# Gallus gallus Glucose-induced degradation protein 8 homolog (GID8)

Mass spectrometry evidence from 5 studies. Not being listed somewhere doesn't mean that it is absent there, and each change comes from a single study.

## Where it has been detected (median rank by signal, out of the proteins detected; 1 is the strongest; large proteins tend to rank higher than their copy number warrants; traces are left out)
upper beak epithelium | no. 960 of 1500 (1 study)
DT40 cells | no. 2400 of 5100 (2 studies, 2300 to 2500)
midbrain | no. 2600 of 5800 (1 study)
brain | no. 3800 of 6300 (1 study)